## HBE1, Hemoglobin subunit epsilon, Homo sapiens

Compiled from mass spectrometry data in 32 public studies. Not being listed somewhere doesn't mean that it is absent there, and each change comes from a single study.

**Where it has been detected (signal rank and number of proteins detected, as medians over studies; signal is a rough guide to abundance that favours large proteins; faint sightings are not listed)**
* placenta; #8 of 1600 (1 study)
* teratoma; #14 of 3400 (1 study)
* frontal lobe; #27 of 3000 (1 study)
* endometrium; #100 of 4000 (1 study)
* left ventricle myocardium; #100 of 2800 (1 study)
* cardiac organoids; #230 of 3900 (1 study)
* vertebral bone; #100 of 360 (1 study)
* pelvis; #440 of 5400 (1 study)
* vertebra; #480 of 5700 (1 study)
* Merkel cell carcinoma xenograft tumor (Homo sapiens with Mus musculus); #710 of 11000 (1 study)
* urinary bladder; #300 of 1600 (1 study)
* skull; #640 of 5100 (1 study)
* Ewing sarcoma xenograft tumors (Homo sapiens with Mus musculus); #680 of 5600 (1 study)
* thyroid gland; #600 of 4000 (1 study)
* amniotic fluid cells; #680 of 2700 (1 study)
* colon submucosa/wall; #940 of 3000 (1 study)
* chorionic villi; #670 of 1500 (1 study)
* chorionic villus; #470 of 680 (1 study)
* acute myeloid leukemia cells; #1400 of 4300 (1 study)
* vertebra bone marrow; #1600 of 5400 (1 study)
* reticulocytes; #770 of 1200 (1 study)
* semen; #1200 of 1800 (1 study)
* tumor interstitial fluid; #1400 of 2200 (1 study)
* pelvis bone marrow; #2300 of 5500 (1 study)
* placental villi; #1800 of 3200 (1 study)
* skull bone marrow; #2100 of 4300 (1 study)
* nasal mucosa; #2400 of 4000 (1 study)
* intermediate monocytes; #2600 of 4100 (1 study)
* synovial membrane; #3600 of 7000 (1 study)
* pancreatic islets; #3000 of 4700 (1 study)
* breast; #3600 of 5900 (1 study)
* craniopharyngioma; #3400 of 5300 (1 study)

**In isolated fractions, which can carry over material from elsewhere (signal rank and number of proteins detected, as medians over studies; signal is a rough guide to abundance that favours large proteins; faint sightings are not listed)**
* placenta, culture medium; #24 of 360 (1 study)
* liver, RIPA-soluble fraction; #210 of 2200 (1 study)
* ascites, extracellular vesicles; #750 of 2900 (1 study)

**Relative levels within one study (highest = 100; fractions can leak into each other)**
* stromal vascular fraction 100, white adipose tissue 99

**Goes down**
* hepatocellular carcinoma tumor vs adjacent non-tumorous liver — immune cell-depleted cell pellets (tumor, hepatocyte and stromal cells) from liver tissue of patients with hepatocellular carcinoma — 4.3x (n=29)
* severe alcohol-related hepatitis vs healthy liver — RIPA-soluble protein fraction of human liver tissue — 5.5x (n=11)
* stage T2-T3 grade 3 vs stage Ta grade 1 tumours — urothelial bladder cancer tissue from patients — 2x (n=6)